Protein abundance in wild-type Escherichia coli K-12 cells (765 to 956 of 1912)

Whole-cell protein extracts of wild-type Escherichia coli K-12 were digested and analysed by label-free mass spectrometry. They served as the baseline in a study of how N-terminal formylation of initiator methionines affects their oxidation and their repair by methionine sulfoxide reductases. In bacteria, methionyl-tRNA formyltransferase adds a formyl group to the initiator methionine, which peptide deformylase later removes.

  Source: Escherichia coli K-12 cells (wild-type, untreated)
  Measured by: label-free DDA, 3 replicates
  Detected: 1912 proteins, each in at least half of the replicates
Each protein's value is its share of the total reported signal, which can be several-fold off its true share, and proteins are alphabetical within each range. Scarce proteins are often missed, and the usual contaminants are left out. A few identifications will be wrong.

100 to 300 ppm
  fruK, 1-phosphofructokinase
  gpsA, Glycerol-3-phosphate dehydrogenase [NAD(P)+]
  lpxC, UDP-3-O-acyl-N-acetylglucosamine deacetylase
  mdaB, NADPH:quinone oxidoreductase MdaB
  mppA, Periplasmic murein peptide-binding protein MppA
  pliG, Inhibitor of g-type lysozyme
  qorA, Quinone oxidoreductase 1
  thrA, Bifunctional aspartokinase/homoserine dehydrogenase 1
  tyrB, Aromatic-amino-acid aminotransferase
  xdhA, Putative xanthine dehydrogenase molybdenum-binding subunit XdhA
  ybaK, Cys-tRNA(Pro)/Cys-tRNA(Cys) deacylase YbaK
  ydcF, Protein YdcF
  yfiF, Uncharacterized tRNA/rRNA methyltransferase YfiF

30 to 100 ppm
  allR, HTH-type transcriptional repressor AllR
  amn, AMP nucleosidase
  asnB, Asparagine synthetase B [glutamine-hydrolyzing]
  atpB, ATP synthase subunit a
  betT, High-affinity choline transport protein
  bglX, Periplasmic beta-glucosidase
  btuE, Thioredoxin/glutathione peroxidase BtuE
  cadA, Inducible lysine decarboxylase
  cdd, Cytidine deaminase
  cheB, Protein-glutamate methylesterase/protein-glutamine glutaminase
  cheZ, Protein phosphatase CheZ
  codA, Cytosine deaminase
  corA, Magnesium transport protein CorA
  corC, Magnesium and cobalt efflux protein CorC
  creA, Protein CreA
  cspB, Cold shock-like protein CspB
  cycA, D-serine/D-alanine/glycine transporter
  cysB, HTH-type transcriptional regulator CysB
  cysE, Serine acetyltransferase
  cysQ, 3'(2'),5'-bisphosphate nucleotidase CysQ
  darP, Dual-action ribosomal maturation protein DarP
  dcd, dCTP deaminase
  ddlB, D-alanine--D-alanine ligase B
  def, Peptide deformylase
  degQ, Periplasmic pH-dependent serine endoprotease DegQ
  deoA, Thymidine phosphorylase
  dnaA, Chromosomal replication initiator protein DnaA
  fabY, Probable acyltransferase FabY
  fadR, Fatty acid metabolism regulator protein
  fdhE, Protein FdhE
  fimD, Outer membrane usher protein FimD
  fimH, Type 1 fimbrin D-mannose specific adhesin
  flgG, Flagellar basal-body rod protein FlgG
  folA, Dihydrofolate reductase
  frsA, Esterase FrsA
  fruA, PTS system fructose-specific EIIB'BC component
  gadA, Glutamate decarboxylase alpha
  galE, UDP-glucose 4-epimerase
  gldA, Glycerol dehydrogenase
  glgB, 1,4-alpha-glucan branching enzyme GlgB
  gltB, Glutamate synthase [NADPH] large chain
  gmk, Guanylate kinase
  gpr, L-glyceraldehyde 3-phosphate reductase
  grcA, Autonomous glycyl radical cofactor
  hcxB, Hydroxycarboxylate dehydrogenase B
  hemC, Porphobilinogen deaminase
  hemE, Uroporphyrinogen decarboxylase
  hflD, High frequency lysogenization protein HflD
  hflX, GTPase HflX
  hisB, Histidine biosynthesis bifunctional protein HisB
  hisD, Histidinol dehydrogenase
  hisF, Imidazole glycerol phosphate synthase subunit HisF
  hisG, ATP phosphoribosyltransferase
  hisI, Histidine biosynthesis bifunctional protein HisIE
  hyaB, Hydrogenase-1 large chain
  ibpA, Small heat shock protein IbpA
  ilvC, Ketol-acid reductoisomerase (NADP(+))
  iscA, Iron-binding protein IscA
  ispH, 4-hydroxy-3-methylbut-2-enyl diphosphate reductase
  ivy, Inhibitor of vertebrate lysozyme
  kdsD, Arabinose 5-phosphate isomerase KdsD
  lepB, Signal peptidase I
  lpoB, Penicillin-binding protein activator LpoB
  lptE, LPS-assembly lipoprotein LptE
  lpxA, Acyl-[acyl-carrier-protein]--UDP-N-acetylglucosamine O-acyltransferase
  lpxD, UDP-3-O-(3-hydroxymyristoyl)glucosamine N-acyltransferase
  lysC, Lysine-sensitive aspartokinase 3
  lysP, Lysine-specific permease LysP
  mdoH, Glucans biosynthesis glucosyltransferase H
  melA, Alpha-galactosidase
  metE, 5-methyltetrahydropteroyltriglutamate--homocysteine methyltransferase
  mfd, Transcription-repair-coupling factor
  mgtA, Magnesium-transporting ATPase, P-type 1
  mnmG, tRNA uridine 5-carboxymethylaminomethyl modification enzyme MnmG
  mpl, UDP-N-acetylmuramate--L-alanyl-gamma-D-glutamyl-meso-2,6-diaminoheptandioate ligase
  msbA, ATP-dependent lipid A-core flippase
  mscM, Miniconductance mechanosensitive channel MscM
  mug, G/U mismatch-specific DNA glycosylase
  mukB, Chromosome partition protein MukB
  murC, UDP-N-acetylmuramate--L-alanine ligase
  murE, UDP-N-acetylmuramoyl-L-alanyl-D-glutamate--2,6-diaminopimelate ligase
  mutS, DNA mismatch repair protein MutS
  nagA, N-acetylglucosamine-6-phosphate deacetylase
  nagC, DNA-binding transcriptional dual regulator NagC
  nagD, Ribonucleotide monophosphatase NagD
  narP, Nitrate/nitrite response regulator protein NarP
  nhaB, Na(+)/H(+) antiporter NhaB
  nupC, Nucleoside permease NupC
  osmY, Osmotically-inducible protein Y
  panD, Aspartate 1-decarboxylase
  parC, DNA topoisomerase 4 subunit A
  parE, DNA topoisomerase 4 subunit B
  pdhR, Pyruvate dehydrogenase complex repressor
  pdxH, Pyridoxine/pyridoxamine 5'-phosphate oxidase
  pfkB, ATP-dependent 6-phosphofructokinase isozyme 2
  pldA, Phospholipase A1
  plsB, Glycerol-3-phosphate acyltransferase
  pncC, Nicotinamide-nucleotide amidohydrolase PncC
  ppiC, Peptidyl-prolyl cis-trans isomerase C
  prc, Tail-specific protease
  prfA, Peptide chain release factor RF1
  proB, Glutamate 5-kinase
  pssA, CDP-diacylglycerol--serine O-phosphatidyltransferase PssA
  pth, Peptidyl-tRNA hydrolase
  ptsG, PTS system glucose-specific EIICB component
  purH, Bifunctional purine biosynthesis protein PurH
  qmcA, Protein QmcA
  queC, 7-cyano-7-deazaguanine synthase
  rbsK, Ribokinase
  rcnB, Nickel/cobalt homeostasis protein RcnB
  rdgB, dITP/XTP pyrophosphatase
  ribD, Riboflavin biosynthesis protein RibD
  rimM, Ribosome maturation factor RimM
  rlmI, Ribosomal RNA large subunit methyltransferase I
  rlmN, Dual-specificity RNA methyltransferase RlmN
  rlpA, Endolytic peptidoglycan transglycosylase RlpA
  rluD, Ribosomal large subunit pseudouridine synthase D
  rsfS, Ribosomal silencing factor RsfS
  rsgA, Small ribosomal subunit biogenesis GTPase RsgA
  rsmA, Ribosomal RNA small subunit methyltransferase A
  sbcB, Exodeoxyribonuclease I
  sbmC, DNA gyrase inhibitor
  secE, Protein translocase subunit SecE
  slyA, Transcriptional regulator SlyA
  solA, N-methyl-L-tryptophan oxidase
  srlE, PTS system glucitol/sorbitol-specific EIIB component
  tatA, Sec-independent protein translocase protein TatA
  tgt, Queuine tRNA-ribosyltransferase
  thyA, Thymidylate synthase
  tldD, Metalloprotease TldD
  tolA, Tol-Pal system protein TolA
  tolQ, Tol-Pal system protein TolQ
  trmA, tRNA/tmRNA (uracil-C(5))-methyltransferase
  trpB, Tryptophan synthase beta chain
  truD, tRNA pseudouridine synthase D
  tsaB, tRNA threonylcarbamoyladenosine biosynthesis protein TsaB
  tsaD, tRNA N6-adenosine threonylcarbamoyltransferase
  ubiF, 3-demethoxyubiquinol 3-hydroxylase
  udk, Uridine kinase
  ung, Uracil-DNA glycosylase
  usg, USG-1 protein
  uup, ATP-binding protein Uup
  uvrA, UvrABC system protein A
  uvrB, UvrABC system protein B
  uxuB, D-mannonate oxidoreductase
  xdhB, Putative xanthine dehydrogenase FAD-binding subunit XdhB
  yaiL, Uncharacterized protein YaiL
  ybhA, Pyridoxal phosphate phosphatase YbhA
  yccU, Uncharacterized protein YccU
  ycdX, Probable phosphatase YcdX
  yceF, 7-methyl-GTP pyrophosphatase
  ycfP, UPF0227 protein YcfP
  yciN, Protein YciN
  ydeN, Uncharacterized sulfatase YdeN
  yeaR, Uncharacterized protein YeaR
  yeaY, Uncharacterized lipoprotein YeaY
  yecA, Uncharacterized protein YecA
  yecR, Uncharacterized protein YecR
  yedD, Uncharacterized lipoprotein YedD
  yejK, Nucleoid-associated protein YejK
  yfcE, Phosphodiesterase YfcE
  yffS, Uncharacterized protein YffS
  yggS, Pyridoxal phosphate homeostasis protein
  yggX, Probable Fe(2+)-trafficking protein
  yghU, Disulfide-bond oxidoreductase YghU
  ygiF, Inorganic triphosphatase
  yibL, Uncharacterized protein YibL
  yidA, Sugar phosphatase YidA
  yiiM, Protein YiiM
  yjbR, Uncharacterized protein YjbR
  ylaC, Inner membrane protein YlaC
  yncE, Uncharacterized protein YncE
  yobA, Protein YobA
  yqcA, Flavodoxin YqcA
  yqeA, Carbamate kinase-like protein YqeA
  yqgE, UPF0301 protein YqgE
  yrdA, Protein YrdA
  zapD, Cell division protein ZapD
  zipA, Cell division protein ZipA